## PRKCA-binding protein (Pick1) in Mus musculus [Q62083]

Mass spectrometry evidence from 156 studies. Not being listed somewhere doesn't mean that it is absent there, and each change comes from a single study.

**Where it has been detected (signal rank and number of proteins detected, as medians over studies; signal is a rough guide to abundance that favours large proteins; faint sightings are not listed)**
- pluripotent stem cells | no. 190 of 7000 (1 study)
- cortical GFP-negative cells | no. 1300 of 4700 (1 study)
- hypothalamus | no. 1600 of 6300 (5 studies, 1300 to 2800)
- pancreatic islets | no. 1800 of 7200 (4 studies, 1800 to 1900)
- nucleus accumbens | no. 1600 of 5400 (1 study)
- primary neurons | no. 2100 of 9200 (1 study)
- thalamus | no. 2200 of 8800 (1 study)
- cortical neurons | no. 1800 of 5400 (6 studies, 1300 to 3000)
- pancreas | no. 2100 of 7400 (2 studies, 2000 to 2300)
- cultured hippocampal neurons | no. 1700 of 4400 (1 study)
- MIN6 cells | no. 2400 of 8300 (1 study)
- striatum | no. 2100 of 5700 (7 studies, 1400 to 2900)
- hippocampal neurons | no. 2500 of 7300 (2 studies, 2000 to 2900)
- midbrain | no. 2100 of 5100 (1 study)
- brain | no. 2300 of 5800 (30 studies, middle half 2100 to 2700)
- NSC-34 cells | no. 2400 of 6300 (1 study)
- cortex | no. 2100 of 4200 (1 study)
- dentate gyrus granule cell layer | no. 2100 of 3700 (1 study)
- hippocampus | no. 2400 of 4800 (31 studies, middle half 2100 to 2800)
- forebrain excitatory neurons | no. 2400 of 4700 (1 study)
- corpus callosum | no. 2600 of 5100 (2 studies, 2300 to 2900)
- cerebral cortex | no. 2700 of 5600 (12 studies, middle half 2100 to 2900)
- prefrontal cortex | no. 2800 of 5600 (4 studies, 2000 to 3500)
- hippocampal CA pyramidal cell layer | no. 2300 of 3800 (1 study)
- frontal cortex | no. 2700 of 5400 (2 studies, 2500 to 2900)
- colon | no. 3600 of 9400 (2 studies, 3400 to 3900)
- brainstem | no. 2700 of 5000 (2 studies, 2300 to 3100)
- oocytes | no. 2300 of 3700 (1 study)
- left atrium | no. 2800 of 5300 (2 studies, 2800 to 2900)
- round spermatids | no. 3100 of 6100 (2 studies, 3000 to 3100)
- B16-F10 cells | no. 3400 of 7400 (1 study)
- sublingual gland | no. 2500 of 3900 (1 study)
- LM3 cells | no. 3100 of 5800 (1 study)
- Neuro-2a cells | no. 3600 of 7200 (2 studies, 2500 to 4600)
- testis | no. 4000 of 8400 (3 studies, 3300 to 6900)
- spinal cord | no. 3300 of 5400 (2 studies, 2400 to 4100)
- right atrium | no. 3300 of 5500 (2 studies, 3100 to 3500)
- retina | no. 3900 of 7500 (2 studies, 3000 to 4700)
- dorsal root ganglion | no. 4200 of 8800 (2 studies, 3300 to 5200)
- NIH-3T3 cells | no. 3400 of 5700 (1 study)
- N9 microglia | no. 3600 of 6300 (1 study)
- cortical neurons (Mus musculus with West Nile virus) | no. 3200 of 4800 (1 study)
- podocytes | no. 4000 of 7400 (1 study)
- spermatogonia | no. 3600 of 5900 (2 studies, 2700 to 4500)
- spleen | no. 4400 of 8300 (1 study)
- cerebellum | no. 4000 of 6700 (4 studies, 3300 to 4400)
- B16 cells | no. 3700 of 5600 (1 study)
- kidney | no. 5000 of 11000 (1 study)
- C2C12 cells | no. 4200 of 7200 (1 study)
- proximal colon | no. 3800 of 5900 (1 study)
- distal colon | no. 3800 of 6000 (1 study)
- liver | no. 5200 of 11000 (1 study)
- lung | no. 4100 of 6600 (3 studies, 3700 to 5800)
- colon epithelial cells | no. 4800 of 7700 (1 study)
- CD8+ T cells | no. 4800 of 7700 (1 study)
- BV-2 cells | no. 5100 of 8100 (1 study)
- large intestine | no. 4800 of 7300 (1 study)
- stomach | no. 5000 of 7700 (3 studies, 4500 to 5800)
- IMG microglial cells | no. 5400 of 8100 (1 study)
- glomeruli | no. 6100 of 9700 (1 study)

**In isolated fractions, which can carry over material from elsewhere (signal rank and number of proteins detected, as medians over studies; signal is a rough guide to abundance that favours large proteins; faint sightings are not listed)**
- hippocampus, cytosol | no. 2100 of 7800 (1 study)
- striatum, synaptosomes | no. 2200 of 7800 (1 study)
- cerebral cortex, cytosol | no. 2400 of 8200 (1 study)
- cerebral cortex, synaptoneurosomes | no. 2500 of 8600 (1 study)

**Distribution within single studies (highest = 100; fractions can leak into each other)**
- left atrium 100, right atrium 53, right ventricle 8, left ventricle 6
- cerebral cortex 100, hippocampus 86, cerebellum 44
- brain 100, kidney 23, liver 21
- brain 100, stomach 36, large intestine 29, lung 18, down to bone marrow 10

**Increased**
- ethanol vs untreated, in Bbs4 knockout cells — mouse kidney medullary (KM) cells — quantified only in Bbs4 KO EtOH (n=3)
- old (20 months) vs young (3 months) — right ventricle of male C57BL/6J mice — 2.9x (n=5)
- round spermatids vs late diplotene spermatocytes — sorted male germ cells from mouse testis — 1.6x (n=3)

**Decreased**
- wild-type C. rodentium-attached cells (6 dpi) vs uninfected — EpCAM+ colonic epithelial cells sorted from distal colon of C57BL/6 mice — 1.8x (n=3)
- CRM12 C. rodentium-attached cells (6 dpi) vs uninfected — EpCAM+ colonic epithelial cells sorted from distal colon of C57BL/6 mice — 1.9x (n=3)
- 48 h of epiblast-like cell induction vs untreated — mouse embryonic stem cells (E14TG2a) differentiated towards epiblast-like cells — 1.7x (n=4)
- serum/LIF steady state vs 2iL ground state — mouse E14Tg2a embryonic stem cells — 2.2x (n=3)
- epiblast-like stem cells (72 h) vs 2iL ground state — mouse E14Tg2a embryonic stem cells — quantified only in 2iL ground state (n=3)
- Elp3 knockout vs control, both with 50 nM rapamycin — mouse EPP2 pancreatic cancer cells with doxycycline-induced Cas9 — 1.8x (n=5)
- NHWD870 (4 mg/kg, 3 weeks) vs untreated — testis of six-week-old male C57 mice — 1.6x (n=3)

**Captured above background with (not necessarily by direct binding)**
- APEX2 labeling vs APEX2-negative control — streptavidin pull-downs from striatum of adult mice with APEX2 expressed in dopaminergic neurons — quantified only in Str APEX2 (n=4)
- Anxa1-Cre APEX2 pull-down vs Cre-negative control, Lrrk2 G2019S vehicle — streptavidin pull-downs of APEX2-biotinylated proteins from the striatum of adult mice with Anxa1-Cre-targeted dopamine axons — quantified only in G2019S vehicle (n=3)

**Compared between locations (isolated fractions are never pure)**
- isolated brain endothelial cells vs full brain tissue — Mus musculus — 6.3x lower (n=4)
- cerebellum vs frontal cortex — Mus musculus — 1.7x lower (n=8)
- GFP-positive interneurons vs GFP-negative cells, both sham — Mus musculus — quantified only in GFP- sham (n=6)
- dorsal spinal cord vs dorsal root ganglia — Mus musculus — 1.9x higher (n=6)
- kidney vs brain — Mus musculus — 4.4x lower (n=2)
- left atrium vs left ventricle — heart tissue of mice — 14x higher (n=3)
- liver vs brain — Mus musculus — 4.8x lower (n=2)

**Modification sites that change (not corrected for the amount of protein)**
- Y238 phosphotyrosine (Q62083): Fgfr2 lacking exon 18 vs full-length Fgfr2 — mouse NMuMG mammary epithelial cells stably expressing the indicated construct — 2.2x lower (n=3)